Homo sapiens Ig-like domain-containing protein (DKFZp686E23209)

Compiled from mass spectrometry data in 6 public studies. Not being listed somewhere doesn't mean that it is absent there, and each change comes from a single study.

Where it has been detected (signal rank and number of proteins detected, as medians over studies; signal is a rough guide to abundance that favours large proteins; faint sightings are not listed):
- colon mucosa; rank 110 of 3100 (2 studies, 95 to 120)
- breast milk; rank 49 of 460 (1 study)
- liver perfusate; rank 44 of 170 (1 study)
- pancreas; rank 1100 of 2600 (2 studies, 770 to 1400)

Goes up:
- formalin-fixed paraffin-embedded pancreas tissue from people; pancreatic ductal adenocarcinoma vs normal: 2.7-fold (n=9)

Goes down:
- colorectal adenocarcinoma tissue of colorectal cancer patients vs colonic mucosa of colorectal cancer patients; colorectal adenocarcinoma vs matched benign colonic mucosa: 1.9-fold (n=15)